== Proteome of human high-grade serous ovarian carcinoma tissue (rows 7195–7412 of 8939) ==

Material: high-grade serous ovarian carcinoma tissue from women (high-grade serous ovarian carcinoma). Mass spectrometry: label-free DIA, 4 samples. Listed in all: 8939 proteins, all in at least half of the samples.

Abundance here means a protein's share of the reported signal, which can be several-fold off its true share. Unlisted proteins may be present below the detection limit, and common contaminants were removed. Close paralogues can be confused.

7195. CCDC174 Coiled-coil domain-containing protein 174 [4.9 ppm]
7196. SNX24 Sorting nexin-24 [4.9 ppm]
7197. CYP17A1 Steroid 17-alpha-hydroxylase/17,20 lyase [4.9 ppm]
7198. AP3S2 AP-3 complex subunit sigma-2 [4.9 ppm]
7199. NPR2 Atrial natriuretic peptide receptor 2 [4.9 ppm]
7200. CCNH Cyclin-H [4.9 ppm]
7201. FAM133B Protein FAM133B [4.9 ppm, found in 3 of 4]
7202. FOXP1 Forkhead box protein P1 [4.9 ppm]
7203. DDX31 ATP-dependent DNA helicase DDX31 [4.9 ppm]
7204. EPHA1 Ephrin type-A receptor 1 [4.9 ppm]
7205. SIN3B Paired amphipathic helix protein Sin3b [4.9 ppm]
7206. SLC19A3 Thiamine transporter 2 [4.9 ppm, found in 2 of 4]
7207. KLHL42 Kelch-like protein 42 [4.9 ppm]
7208. ZNF532 Zinc finger protein 532 [4.9 ppm, found in 3 of 4]
7209. SLC35B3 Adenosine 3'-phospho 5'-phosphosulfate transporter 2 [4.9 ppm]
7210. CCNYL1 Cyclin-Y-like protein 1 [4.9 ppm, found in 3 of 4]
7211. ACTR8 Actin-related protein 8 [4.9 ppm]
7212. KIF23 Kinesin-like protein KIF23 [4.9 ppm]
7213. GRAMD1A Protein Aster-A [4.9 ppm]
7214. GLUD2 Glutamate dehydrogenase 2, mitochondrial [4.9 ppm, found in 3 of 4]
7215. TGFB2 Transforming growth factor beta-2 proprotein [4.9 ppm]
7216. SNRK SNF-related serine/threonine-protein kinase [4.9 ppm, found in 3 of 4]
7217. RNASE1 Ribonuclease pancreatic [4.9 ppm, found in 3 of 4]
7218. CDCA8 Borealin [4.9 ppm]
7219. CNTN1 Contactin-1 [4.9 ppm]
7220. NSD2 Histone-lysine N-methyltransferase NSD2 [4.9 ppm]
7221. KIN DNA/RNA-binding protein KIN17 [4.9 ppm]
7222. SIX4 Homeobox protein SIX4 [4.9 ppm, found in 3 of 4]
7223. NUSAP1 Nucleolar and spindle-associated protein 1 [4.9 ppm]
7224. MED22 Mediator of RNA polymerase II transcription subunit 22 [4.9 ppm]
7225. FAM111A Serine protease FAM111A [4.9 ppm, found in 3 of 4]
7226. PRMT2 Protein arginine N-methyltransferase 2 [4.9 ppm]
7227. DSN1 Kinetochore-associated protein DSN1 homolog [4.9 ppm]
7228. DDX28 Probable ATP-dependent RNA helicase DDX28 [4.9 ppm]
7229. LRP5 Low-density lipoprotein receptor-related protein 5 [4.9 ppm, found in 3 of 4]
7230. PSD3 PH and SEC7 domain-containing protein 3 [4.9 ppm, found in 3 of 4]
7231. WDR19 WD repeat-containing protein 19 [4.9 ppm]
7232. ZFP92 Zinc finger protein 92 homolog [4.9 ppm]
7233. CADM3 Cell adhesion molecule 3 [4.9 ppm, found in 3 of 4]
7234. ITFG2 KICSTOR complex protein ITFG2 [4.9 ppm]
7235. CRPPA D-ribitol-5-phosphate cytidylyltransferase [4.8 ppm, found in 3 of 4]
7236. ZNF830 Zinc finger protein 830 [4.8 ppm]
7237. RREB1 Ras-responsive element-binding protein 1 [4.8 ppm]
7238. INO80C INO80 complex subunit C [4.8 ppm, found in 3 of 4]
7239. MEX3D RNA-binding protein MEX3D [4.8 ppm, found in 3 of 4]
7240. PRUNE2 Protein prune homolog 2 [4.8 ppm, found in 3 of 4]
7241. AKAP11 A-kinase anchor protein 11 [4.8 ppm]
7242. SYNJ1 Synaptojanin-1 [4.8 ppm]
7243. RFXAP Regulatory factor X-associated protein [4.8 ppm]
7244. TMEM102 Transmembrane protein 102 [4.8 ppm]
7245. CUEDC1 CUE domain-containing protein 1 [4.8 ppm, found in 3 of 4]
7246. MFSD6 Major facilitator superfamily domain-containing protein 6 [4.8 ppm]
7247. CXCR4 C-X-C chemokine receptor type 4 [4.8 ppm, found in 3 of 4]
7248. LMO4 LIM domain transcription factor LMO4 [4.8 ppm]
7249. ING1 Inhibitor of growth protein 1 [4.8 ppm, found in 3 of 4]
7250. RNGTT mRNA-capping enzyme [4.8 ppm]
7251. CFAP77 Cilia- and flagella-associated protein 77 [4.8 ppm, found in 3 of 4]
7252. PIAS2 E3 SUMO-protein ligase PIAS2 [4.8 ppm]
7253. SMG6 Telomerase-binding protein EST1A [4.8 ppm]
7254. ARID3A AT-rich interactive domain-containing protein 3A [4.8 ppm, found in 3 of 4]
7255. SMC6 Structural maintenance of chromosomes protein 6 [4.8 ppm]
7256. RLBP1 Retinaldehyde-binding protein 1 [4.8 ppm, found in 3 of 4]
7257. HMGCR 3-hydroxy-3-methylglutaryl-coenzyme A reductase [4.8 ppm, found in 3 of 4]
7258. PPP1R13B Apoptosis-stimulating of p53 protein 1 [4.8 ppm]
7259. TRAPPC6A Trafficking protein particle complex subunit 6A [4.8 ppm]
7260. TRMT11 tRNA (guanine(10)-N(2))-methyltransferase TRMT11 [4.8 ppm]
7261. SERAC1 Protein SERAC1 [4.8 ppm]
7262. PGAP1 GPI inositol-deacylase [4.8 ppm]
7263. PRR36 Proline-rich protein 36 [4.8 ppm]
7264. CTDSPL2 CTD small phosphatase-like protein 2 [4.8 ppm]
7265. NOL8 Nucleolar protein 8 [4.8 ppm, found in 3 of 4]
7266. XXYLT1 Xyloside xylosyltransferase 1 [4.8 ppm]
7267. DAB2IP Disabled homolog 2-interacting protein [4.8 ppm]
7268. CCNL1 Cyclin-L1 [4.8 ppm]
7269. CCNB1 G2/mitotic-specific cyclin-B1 [4.8 ppm]
7270. WDR83 WD repeat domain-containing protein 83 [4.8 ppm, found in 3 of 4]
7271. P2RX7 P2X purinoceptor 7 [4.8 ppm]
7272. AGA N(4)-(beta-N-acetylglucosaminyl)-L-asparaginase [4.8 ppm]
7273. CACUL1 CDK2-associated and cullin domain-containing protein 1 [4.8 ppm]
7274. HMGA2 High mobility group protein HMGI-C [4.8 ppm]
7275. HMMR Hyaluronan mediated motility receptor [4.8 ppm, found in 3 of 4]
7276. SPG11 Spatacsin [4.8 ppm]
7277. FKBPL FK506-binding protein-like [4.7 ppm, found in 3 of 4]
7278. TRIM29 Tripartite motif-containing protein 29 [4.7 ppm, found in 3 of 4]
7279. SLC25A35 Solute carrier family 25 member 35 [4.7 ppm]
7280. BTBD2 BTB/POZ domain-containing protein 2 [4.7 ppm]
7281. RASA3 Ras GTPase-activating protein 3 [4.7 ppm]
7282. PLA2G6 85/88 kDa calcium-independent phospholipase A2 [4.7 ppm, found in 3 of 4]
7283. LMOD1 Leiomodin-1 [4.7 ppm]
7284. WIPF3 WAS/WASL-interacting protein family member 3 [4.7 ppm, found in 3 of 4]
7285. UCK1 Uridine-cytidine kinase 1 [4.7 ppm, found in 3 of 4]
7286. MYO19 Unconventional myosin-XIX [4.7 ppm, found in 3 of 4]
7287. AKT3 RAC-gamma serine/threonine-protein kinase [4.7 ppm]
7288. MLKL Mixed lineage kinase domain-like protein [4.7 ppm]
7289. FBXL15 F-box/LRR-repeat protein 15 [4.7 ppm]
7290. RSL24D1 Probable ribosome biogenesis protein RLP24 [4.7 ppm]
7291. LILRB1 Leukocyte immunoglobulin-like receptor subfamily B member 1 [4.7 ppm]
7292. SZT2 KICSTOR complex protein SZT2 [4.7 ppm]
7293. PRKG2 cGMP-dependent protein kinase 2 [4.7 ppm]
7294. RDH10 Retinol dehydrogenase 10 [4.7 ppm]
7295. SEZ6L2 Seizure 6-like protein 2 [4.7 ppm]
7296. B3GALNT2 UDP-GalNAc:beta-1,3-N-acetylgalactosaminyltransferase 2 [4.7 ppm, found in 3 of 4]
7297. MCL1 Induced myeloid leukemia cell differentiation protein Mcl-1 [4.7 ppm]
7298. PIGG GPI ethanolamine phosphate transferase 2, catalytic subunit [4.7 ppm]
7299. WDR41 WD repeat-containing protein 41 [4.7 ppm]
7300. FHIP2B FHF complex subunit HOOK-interacting protein 2B [4.7 ppm, found in 3 of 4]
7301. ZGPAT Zinc finger CCCH-type with G patch domain-containing protein [4.7 ppm]
7302. TRIM16 Tripartite motif-containing protein 16 [4.7 ppm]
7303. LIN9 Protein lin-9 homolog [4.7 ppm]
7304. DUSP22 Dual specificity protein phosphatase 22 [4.7 ppm]
7305. GULP1 PTB domain-containing engulfment adapter protein 1 [4.7 ppm]
7306. TMEM161A Transmembrane protein 161A [4.7 ppm]
7307. CCNA2 Cyclin-A2 [4.7 ppm]
7308. TAF8 Transcription initiation factor TFIID subunit 8 [4.7 ppm]
7309. SARAF Store-operated calcium entry-associated regulatory factor [4.7 ppm]
7310. DHRS13 Dehydrogenase/reductase SDR family member 13 [4.7 ppm]
7311. HIRIP3 HIRA-interacting protein 3 [4.7 ppm]
7312. RB1 Retinoblastoma-associated protein [4.7 ppm]
7313. ILRUN Protein ILRUN [4.7 ppm]
7314. ITGA11 Integrin alpha-11 [4.7 ppm]
7315. NAA30 N-alpha-acetyltransferase 30 [4.7 ppm]
7316. ORMDL3 ORM1-like protein 3 [4.7 ppm]
7317. WDR35 WD repeat-containing protein 35 [4.7 ppm, found in 3 of 4]
7318. GAL3ST3 Galactose-3-O-sulfotransferase 3 [4.7 ppm, found in 3 of 4]
7319. MTCL2 Microtubule cross-linking factor 2 [4.6 ppm]
7320. CNOT4 CCR4-NOT transcription complex subunit 4 [4.6 ppm]
7321. TMOD2 Tropomodulin-2 [4.6 ppm, found in 3 of 4]
7322. ASF1B Histone chaperone ASF1B [4.6 ppm, found in 3 of 4]
7323. ITLN1 Intelectin-1 [4.6 ppm, found in 2 of 4]
7324. RAPGEF1 Rap guanine nucleotide exchange factor 1 [4.6 ppm]
7325. LCK Tyrosine-protein kinase Lck [4.6 ppm]
7326. NAF1 H/ACA ribonucleoprotein complex non-core subunit NAF1 [4.6 ppm]
7327. ESPN Espin [4.6 ppm]
7328. KBTBD11 Kelch repeat and BTB domain-containing protein 11 [4.6 ppm]
7329. ATF6B Cyclic AMP-dependent transcription factor ATF-6 beta [4.6 ppm, found in 3 of 4]
7330. EPC2 Enhancer of polycomb homolog 2 [4.6 ppm, found in 3 of 4]
7331. CHD2 Chromodomain-helicase-DNA-binding protein 2 [4.6 ppm]
7332. GYG2 Glycogenin-2 [4.6 ppm]
7333. SLC39A1 Zinc transporter ZIP1 [4.6 ppm]
7334. TUSC1 Tumor suppressor candidate gene 1 protein [4.6 ppm]
7335. BBS7 BBSome complex member BBS7 [4.6 ppm, found in 3 of 4]
7336. VANGL2 Vang-like protein 2 [4.6 ppm]
7337. KLHL22 Kelch-like protein 22 [4.6 ppm]
7338. MID1 E3 ubiquitin-protein ligase Midline-1 [4.6 ppm]
7339. SPATS2 Spermatogenesis-associated serine-rich protein 2 [4.6 ppm]
7340. SCO2 Protein SCO2 homolog, mitochondrial [4.6 ppm]
7341. CTH Cystathionine gamma-lyase [4.6 ppm]
7342. TADA3 Transcriptional adapter 3 [4.6 ppm]
7343. DNAH11 Dynein axonemal heavy chain 11 [4.6 ppm, found in 3 of 4]
7344. MFAP5 Microfibrillar-associated protein 5 [4.6 ppm]
7345. SH2B1 SH2B adapter protein 1 [4.6 ppm]
7346. C2orf69 Mitochondrial protein C2orf69 [4.6 ppm]
7347. ARHGAP27 Rho GTPase-activating protein 27 [4.6 ppm]
7348. RBMS3 RNA-binding motif, single-stranded-interacting protein 3 [4.6 ppm, found in 3 of 4]
7349. RIPOR1 Rho family-interacting cell polarization regulator 1 [4.6 ppm]
7350. PRPF18 Pre-mRNA-splicing factor 18 [4.6 ppm]
7351. KAT7 Histone acetyltransferase KAT7 [4.5 ppm]
7352. RPS19BP1 Active regulator of SIRT1 [4.5 ppm]
7353. TMEM143 Transmembrane protein 143 [4.5 ppm, found in 3 of 4]
7354. CCDC8 Coiled-coil domain-containing protein 8 [4.5 ppm]
7355. JCAD Junctional cadherin 5-associated protein [4.5 ppm]
7356. IFT81 Intraflagellar transport protein 81 homolog [4.5 ppm]
7357. LILRB5 Leukocyte immunoglobulin-like receptor subfamily B member 5 [4.5 ppm]
7358. HEATR6 HEAT repeat-containing protein 6 [4.5 ppm]
7359. IRF2 Interferon regulatory factor 2 [4.5 ppm]
7360. LMF1 Lipase maturation factor 1 [4.5 ppm]
7361. FAM241A Uncharacterized protein FAM241A [4.5 ppm]
7362. FGF2 Fibroblast growth factor 2 [4.5 ppm, found in 3 of 4]
7363. ZFX Zinc finger X-chromosomal protein [4.5 ppm]
7364. COX19 Cytochrome c oxidase assembly protein COX19 [4.5 ppm, found in 3 of 4]
7365. ECD Protein ecdysoneless homolog [4.5 ppm]
7366. RAB39B Ras-related protein Rab-39B [4.5 ppm, found in 3 of 4]
7367. HBZ Hemoglobin subunit zeta [4.5 ppm, found in 3 of 4]
7368. LRP2 Low-density lipoprotein receptor-related protein 2 [4.5 ppm]
7369. TRPV2 Transient receptor potential cation channel subfamily V member 2 [4.5 ppm]
7370. PI4K2B Phosphatidylinositol 4-kinase type 2-beta [4.5 ppm]
7371. TADA2B Transcriptional adapter 2-beta [4.5 ppm]
7372. SLC26A2 Sulfate transporter [4.5 ppm]
7373. BBS9 Protein PTHB1 [4.5 ppm]
7374. WIPI1 WD repeat domain phosphoinositide-interacting protein 1 [4.5 ppm]
7375. SULF2 Extracellular sulfatase Sulf-2 [4.5 ppm, found in 3 of 4]
7376. HAUS6 HAUS augmin-like complex subunit 6 [4.5 ppm]
7377. CCNC Cyclin-C [4.5 ppm]
7378. MPZL2 Myelin protein zero-like protein 2 [4.5 ppm, found in 3 of 4]
7379. PPP1R16A Protein phosphatase 1 regulatory subunit 16A [4.5 ppm]
7380. EPHA2 Ephrin type-A receptor 2 [4.5 ppm]
7381. ALPG Alkaline phosphatase, germ cell type [4.5 ppm, found in 3 of 4]
7382. CYP1B1 Cytochrome P450 1B1 [4.5 ppm]
7383. POLE4 DNA polymerase epsilon subunit 4 [4.5 ppm]
7384. FREM2 FRAS1-related extracellular matrix protein 2 [4.5 ppm, found in 2 of 4]
7385. NAB1 NGFI-A-binding protein 1 [4.5 ppm]
7386. TRIM71 E3 ubiquitin-protein ligase TRIM71 [4.5 ppm, found in 2 of 4]
7387. STK17B Serine/threonine-protein kinase 17B [4.5 ppm]
7388. CIP2A Protein CIP2A [4.5 ppm]
7389. ODAD2 Outer dynein arm-docking complex subunit 2 [4.5 ppm, found in 2 of 4]
7390. CCDC137 Coiled-coil domain-containing protein 137 [4.5 ppm, found in 3 of 4]
7391. MAFF Transcription factor MafF [4.5 ppm]
7392. CFAP52 Cilia- and flagella-associated protein 52 [4.5 ppm, found in 2 of 4]
7393. SETX Probable helicase senataxin [4.4 ppm]
7394. CCDC80 Coiled-coil domain-containing protein 80 [4.4 ppm, found in 3 of 4]
7395. SIPA1L1 Signal-induced proliferation-associated 1-like protein 1 [4.4 ppm]
7396. UPRT Uracil phosphoribosyltransferase homolog [4.4 ppm]
7397. TTC7A Tetratricopeptide repeat protein 7A [4.4 ppm, found in 3 of 4]
7398. EXOG Nuclease EXOG, mitochondrial [4.4 ppm]
7399. MBTPS2 Membrane-bound transcription factor site-2 protease [4.4 ppm, found in 3 of 4]
7400. CTF1 Cardiotrophin-1 [4.4 ppm]
7401. PABIR2 PABIR family member 2 [4.4 ppm]
7402. NDC80 Kinetochore protein NDC80 homolog [4.4 ppm]
7403. KAT5 Histone acetyltransferase KAT5 [4.4 ppm]
7404. ELK1 ETS domain-containing protein Elk-1 [4.4 ppm]
7405. GRPEL2 GrpE protein homolog 2, mitochondrial [4.4 ppm, found in 3 of 4]
7406. DYNLT2B Dynein light chain Tctex-type protein 2B [4.4 ppm]
7407. ANKRD27 Ankyrin repeat domain-containing protein 27 [4.4 ppm]
7408. FEM1B Protein fem-1 homolog B [4.4 ppm]
7409. TBC1D8B TBC1 domain family member 8B [4.4 ppm, found in 3 of 4]
7410. PAN3 PAN2-PAN3 deadenylation complex subunit PAN3 [4.4 ppm]
7411. ZNF146 Zinc finger protein OZF [4.4 ppm, found in 3 of 4]
7412. F7 Coagulation factor VII [4.4 ppm]